Protein content of pooled human serum prepared by SP3 digestion without depletion [1-222 of 445]

Commercial pooled human serum was diluted with buffer and processed by single-pot solid-phase-enhanced sample preparation (SP3), a bead-based clean-up and digestion method. No abundant proteins were removed beforehand. The peptides were measured by label-free data-independent acquisition mass spectrometry. This sample is the unspiked control in a comparison of serum preparation workflows.

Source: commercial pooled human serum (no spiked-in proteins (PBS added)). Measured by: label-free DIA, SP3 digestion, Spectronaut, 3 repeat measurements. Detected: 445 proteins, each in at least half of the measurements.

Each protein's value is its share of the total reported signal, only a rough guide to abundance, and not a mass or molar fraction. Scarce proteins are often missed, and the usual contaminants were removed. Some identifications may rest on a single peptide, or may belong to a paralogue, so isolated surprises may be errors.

ALB (Albumin): 310000 ppm; P0DOX5 (Immunoglobulin gamma-1 heavy chain): 99000 ppm; P0DOX7 (Immunoglobulin kappa light chain): 54000 ppm; TF (Serotransferrin): 44000 ppm; IGHG2 (Immunoglobulin heavy constant gamma 2): 43000 ppm; IGKC (Immunoglobulin kappa constant): 41000 ppm; P0DOX8 (Immunoglobulin lambda-1 light chain): 33000 ppm; IGHA1 (Immunoglobulin heavy constant alpha 1): 29000 ppm; HP (Haptoglobin): 29000 ppm.
APOA1 (Apolipoprotein A-I): 28000 ppm; HPX (Hemopexin): 21000 ppm; SERPINA1 (Alpha-1-antitrypsin): 18000 ppm; IGHA2 (Immunoglobulin heavy constant alpha 2): 14000 ppm; IGHG4 (Immunoglobulin heavy constant gamma 4): 12000 ppm; A2M (Alpha-2-macroglobulin): 12000 ppm; C3 (Complement C3): 12000 ppm; IGHG3 (Immunoglobulin heavy constant gamma 3): 9900 ppm; P0DOX6 (Immunoglobulin mu heavy chain): 8800 ppm.
P0DOX2 (Immunoglobulin alpha-2 heavy chain): 7400 ppm; IGHM (Immunoglobulin heavy constant mu): 6600 ppm; IGKV3-20 (Immunoglobulin kappa variable 3-20): 5200 ppm; C4A (Complement C4-A): 5100 ppm; GC (Vitamin D-binding protein): 4900 ppm; KNG1 (Kininogen-1): 4700 ppm; SERPINA3 (Alpha-1-antichymotrypsin): 4600 ppm; APOH (Beta-2-glycoprotein 1): 4300 ppm; CP (Ceruloplasmin): 3900 ppm.
ITIH2 (Inter-alpha-trypsin inhibitor heavy chain H2): 3600 ppm; IGKV2-29 (Immunoglobulin kappa variable 2-29): 3500 ppm; IGLC3 (Immunoglobulin lambda constant 3): 3400 ppm; PLG (Plasminogen): 3300 ppm; IGKV3-15 (Immunoglobulin kappa variable 3-15): 3200 ppm; ORM1 (Alpha-1-acid glycoprotein 1): 3100 ppm; AHSG (Alpha-2-HS-glycoprotein): 3000 ppm; CFH (Complement factor H): 2900 ppm; IGKV4-1 (Immunoglobulin kappa variable 4-1): 2800 ppm.
ITIH4 (Inter-alpha-trypsin inhibitor heavy chain H4): 2700 ppm; CFB (Complement factor B): 2700 ppm; APCS (Serum amyloid P-component): 2600 ppm; VTN (Vitronectin): 2600 ppm; A1BG (Alpha-1B-glycoprotein): 2600 ppm; APOB (Apolipoprotein B-100): 2500 ppm; C4BPA (C4b-binding protein alpha chain): 2100 ppm; ITIH1 (Inter-alpha-trypsin inhibitor heavy chain H1): 1900 ppm; CLU (Clusterin): 1900 ppm.
ORM2 (Alpha-1-acid glycoprotein 2): 1800 ppm; TTR (Transthyretin): 1700 ppm; FN1 (Fibronectin): 1700 ppm; HRG (Histidine-rich glycoprotein): 1700 ppm; SERPINC1 (Antithrombin-III): 1700 ppm; F2 (Prothrombin): 1600 ppm; MAGEA2 (Melanoma-associated antigen 2): 1500 ppm; PON1 (Serum paraoxonase/arylesterase 1): 1500 ppm; SERPING1 (Plasma protease C1 inhibitor): 1500 ppm.
C4B (Complement C4-B): 1400 ppm; APOD (Apolipoprotein D): 1400 ppm; GSN (Gelsolin): 1300 ppm; IGHV3-30/IGHV3-30-5 (Immunoglobulin heavy variable 3-30): 1300 ppm; SERPINA6 (Corticosteroid-binding globulin): 1200 ppm; APOC1 (Apolipoprotein C-I): 1100 ppm; RBP4 (Retinol-binding protein 4): 1100 ppm; AMBP (Protein AMBP): 1100 ppm; AFM (Afamin): 1100 ppm.
SERPINF2 (Alpha-2-antiplasmin): 1100 ppm; APOE (Apolipoprotein E): 1100 ppm; SERPINF1 (Pigment epithelium-derived factor): 1000 ppm; IGKV3-11 (Immunoglobulin kappa variable 3-11): 1000 ppm; IGKV2D-24/IGKV2-24 (Probable non-functional immunoglobulin kappa variable 2D-24): 970 ppm; C1QC (Complement C1q subcomponent subunit C): 950 ppm; BNC2 (Zinc finger protein basonuclin-2): 920 ppm; IGHV3-7 (Immunoglobulin heavy variable 3-7): 900 ppm; SERPIND1 (Heparin cofactor 2): 890 ppm.
IGHV5-51 (Immunoglobulin heavy variable 5-51): 870 ppm; AGT (Angiotensinogen): 870 ppm; IGLV1-47 (Immunoglobulin lambda variable 1-47): 850 ppm; IGHV4-34 (Immunoglobulin heavy variable 4-34): 840 ppm; IGKV1-12/IGKV1D-12 (Immunoglobulin kappa variable 1-12): 830 ppm; APOA4 (Apolipoprotein A-IV): 810 ppm; C5 (Complement C5): 780 ppm; PPBP (Platelet basic protein): 760 ppm; IGHV3-9 (Immunoglobulin heavy variable 3-9): 760 ppm.
PF4V1 (Platelet factor 4 variant): 730 ppm; CD5L (CD5 antigen-like): 730 ppm; HPR (Haptoglobin-related protein): 720 ppm; APOA2 (Apolipoprotein A-II): 720 ppm; FBLN1 (Fibulin-1): 690 ppm; C7 (Complement component C7): 680 ppm; C1QA (Complement C1q subcomponent subunit A): 640 ppm; HABP2 (Factor VII-activating protease): 630 ppm; CFHR1 (Complement factor H-related protein 1): 620 ppm.
IGHV3-35 (Probable non-functional immunoglobulin heavy variable 3-35): 620 ppm; PGLYRP2 (N-acetylmuramoyl-L-alanine amidase): 590 ppm; AZGP1 (Zinc-alpha-2-glycoprotein): 570 ppm; C9 (Complement component C9): 560 ppm; CFI (Complement factor I): 560 ppm; SAA4 (Serum amyloid A-4 protein): 560 ppm; IGKV3D-20 (Immunoglobulin kappa variable 3D-20): 540 ppm; KLKB1 (Plasma kallikrein): 530 ppm; IGHV3-74 (Immunoglobulin heavy variable 3-74): 530 ppm.
IGLV3-9 (Immunoglobulin lambda variable 3-9): 520 ppm; IGKV3D-15 (Immunoglobulin kappa variable 3D-15): 510 ppm; IGKV1-5 (Immunoglobulin kappa variable 1-5): 470 ppm; C1S (Complement C1s subcomponent): 460 ppm; CLEC3B (Tetranectin): 460 ppm; IGHV6-1 (Immunoglobulin heavy variable 6-1): 450 ppm; IGLV3-25 (Immunoglobulin lambda variable 3-25): 440 ppm; C8G (Complement component C8 gamma chain): 430 ppm; C8A (Complement component C8 alpha chain): 430 ppm.
F12 (Coagulation factor XII): 430 ppm; C1R (Complement C1r subcomponent): 430 ppm; IGLV7-43 (Immunoglobulin lambda variable 7-43): 420 ppm; C1QB (Complement C1q subcomponent subunit B): 410 ppm; APOL1 (Apolipoprotein L1): 410 ppm; IGLV8-61 (Immunoglobulin lambda variable 8-61): 400 ppm; IGHV3-73 (Immunoglobulin heavy variable 3-73): 400 ppm; THBS1 (Thrombospondin-1): 400 ppm; IGKV1D-33/IGKV1-33 (Immunoglobulin kappa variable 1D-33): 400 ppm.
BST1 (ADP-ribosyl cyclase/cyclic ADP-ribose hydrolase 2): 390 ppm; JCHAIN (Immunoglobulin J chain): 380 ppm; PROS1 (Vitamin K-dependent protein S): 380 ppm; P0DOX3 (Immunoglobulin delta heavy chain): 360 ppm; LPA (Apolipoprotein(a)): 350 ppm; PF4 (Platelet factor 4): 350 ppm; C6 (Complement component C6): 350 ppm; APOC3 (Apolipoprotein C-III): 340 ppm; C8B (Complement component C8 beta chain): 330 ppm.
IGLV2-14 (Immunoglobulin lambda variable 2-14): 330 ppm; IGHV2-70D (Immunoglobulin heavy variable 2-70D): 330 ppm; IGHD (Immunoglobulin heavy constant delta): 320 ppm; IGHV1-2 (Immunoglobulin heavy variable 1-2): 310 ppm; C2 (Complement C2): 310 ppm; F10 (Coagulation factor X): 310 ppm; IGHV3-64D (Immunoglobulin heavy variable 3-64D): 300 ppm; IGLV1-51 (Immunoglobulin lambda variable 1-51): 290 ppm; IGLV2-8 (Immunoglobulin lambda variable 2-8): 290 ppm.
HBB (Hemoglobin subunit beta): 280 ppm; SELENOP (Selenoprotein P): 270 ppm; SERPINA7 (Thyroxine-binding globulin): 270 ppm; HYI (Putative hydroxypyruvate isomerase): 260 ppm; CPN2 (Carboxypeptidase N subunit 2): 260 ppm; SERPINA4 (Kallistatin): 260 ppm; ATRN (Attractin): 250 ppm; QSOX1 (Sulfhydryl oxidase 1): 250 ppm; APOM (Apolipoprotein M): 240 ppm.
IGFALS (Insulin-like growth factor-binding protein complex acid labile subunit): 240 ppm; CPB2 (Carboxypeptidase B2): 240 ppm; IGKV1-8 (Immunoglobulin kappa variable 1-8): 230 ppm; ITIH3 (Inter-alpha-trypsin inhibitor heavy chain H3): 220 ppm; IGHV4-28 (Immunoglobulin heavy variable 4-28): 210 ppm; LGALS3BP (Galectin-3-binding protein): 200 ppm; IGLV1-44 (Immunoglobulin lambda variable 1-44): 200 ppm; IGKV1-16 (Immunoglobulin kappa variable 1-16): 200 ppm; GPX3 (Glutathione peroxidase 3): 200 ppm.
IGKV1-17 (Immunoglobulin kappa variable 1-17): 200 ppm; LUM (Lumican): 190 ppm; IGLV3-19 (Immunoglobulin lambda variable 3-19): 190 ppm; F13B (Coagulation factor XIII B chain): 190 ppm; IGKV2D-30 (Immunoglobulin kappa variable 2D-30): 180 ppm; C1RL (Complement C1r subcomponent-like protein): 170 ppm; IGHV3-38 (Probable non-functional immunoglobulin heavy variable 3-38): 160 ppm; IGLV6-57 (Immunoglobulin lambda variable 6-57): 160 ppm; CPN1 (Carboxypeptidase N catalytic chain): 160 ppm.
C4BPB (C4b-binding protein beta chain): 160 ppm; IGHV5-10-1 (Immunoglobulin heavy variable 5-10-1): 160 ppm; CFHR2 (Complement factor H-related protein 2): 160 ppm; HGFAC (Hepatocyte growth factor activator serine protease): 150 ppm; GPLD1 (Phosphatidylinositol-glycan-specific phospholipase D): 150 ppm; IGLV2-11 (Immunoglobulin lambda variable 2-11): 150 ppm; FGA (Fibrinogen alpha chain): 140 ppm; LBP (Lipopolysaccharide-binding protein): 140 ppm; LRG1 (Leucine-rich alpha-2-glycoprotein): 130 ppm.
IGLV1-40 (Immunoglobulin lambda variable 1-40): 130 ppm; FCN3 (Ficolin-3): 130 ppm; IGKV1D-13/IGKV1-13 (Immunoglobulin kappa variable 1D-13): 130 ppm; IGLV3-27 (Immunoglobulin lambda variable 3-27): 130 ppm; IGHV2-26 (Immunoglobulin heavy variable 2-26): 130 ppm; IGKV1-39/IGKV1D-39 (Immunoglobulin kappa variable 1-39): 130 ppm; IGFBP3 (Insulin-like growth factor-binding protein 3): 120 ppm; ITPR1 (Inositol 1,4,5-trisphosphate-gated calcium channel ITPR1): 120 ppm; IGHV1-69D (Immunoglobulin heavy variable 1-69D): 120 ppm.
IGHV3-49 (Immunoglobulin heavy variable 3-49): 120 ppm; BCHE (Cholinesterase): 120 ppm; CNDP1 (Beta-Ala-His dipeptidase): 120 ppm; IGKV1D-16 (Immunoglobulin kappa variable 1D-16): 120 ppm; IGHV1-46 (Immunoglobulin heavy variable 1-46): 110 ppm; IGHV3-15 (Immunoglobulin heavy variable 3-15): 110 ppm; IGHV3-72 (Immunoglobulin heavy variable 3-72): 110 ppm; CA2 (Carbonic anhydrase 2): 110 ppm; ECM1 (Extracellular matrix protein 1): 110 ppm.
IGLV9-49 (Immunoglobulin lambda variable 9-49): 110 ppm; F9 (Coagulation factor IX): 110 ppm; IGHV3-13 (Immunoglobulin heavy variable 3-13): 110 ppm; IGLV5-45 (Immunoglobulin lambda variable 5-45): 100 ppm; IGKV6-21 (Immunoglobulin kappa variable 6-21): 100 ppm; IGFBP6 (Insulin-like growth factor-binding protein 6): 100 ppm; PZP (Pregnancy zone protein): 100 ppm; FGG (Fibrinogen gamma chain): 100 ppm; IGHV1-18 (Immunoglobulin heavy variable 1-18): 99 ppm.
IGLV3-21 (Immunoglobulin lambda variable 3-21): 95 ppm; CFP (Properdin): 92 ppm; ACTB (Actin, cytoplasmic 1): 90 ppm; IGHV4-38-2 (Immunoglobulin heavy variable 4-38-2): 86 ppm; TUBA1A/TUBA1C (Tubulin alpha-1A chain): 85 ppm; CST3 (Cystatin-C): 85 ppm; SERPINA10 (Protein Z-dependent protease inhibitor): 82 ppm; BTD (Biotinidase): 82 ppm; CFHR4 (Complement factor H-related protein 4): 79 ppm.
MASP1 (Mannan-binding lectin serine protease 1): 79 ppm; ACTA2 (Actin, aortic smooth muscle): 77 ppm; IGHV1-24 (Immunoglobulin heavy variable 1-24): 75 ppm; VWF (von Willebrand factor): 75 ppm; IGLV3-10 (Immunoglobulin lambda variable 3-10): 74 ppm; IGHV1-8 (Immunoglobulin heavy variable 1-8): 74 ppm; CD14 (Monocyte differentiation antigen CD14): 73 ppm; IGKV3-7 (Probable non-functional immunoglobulin kappa variable 3-7): 73 ppm; IGLV5-39 (Immunoglobulin lambda variable 5-39): 73 ppm.
CDH5 (Cadherin-5): 72 ppm; F5 (Coagulation factor V): 71 ppm; F11 (Coagulation factor XI): 71 ppm; IGKV1-27 (Immunoglobulin kappa variable 1-27): 71 ppm; IGHV3-43 (Immunoglobulin heavy variable 3-43): 71 ppm; IGHV3-64 (Immunoglobulin heavy variable 3-64): 70 ppm.

Albumin heads the list, followed by immunoglobulins, serotransferrin, haptoglobin, apolipoprotein A-I and hemopexin, the classic high-abundance plasma proteins, with complement and protease inhibitors close behind. Several immunoglobulin entries share constant-region sequences, so how signal divides among them depends on peptide assignment. Without depletion, intracellular proteins that leak from tissues, such as lactate dehydrogenase A, sit far down the ranking. Values are each protein's share of the total measured intensity, not absolute amounts. The three replicates are technical repeats of one commercial serum pool, not samples from separate individuals.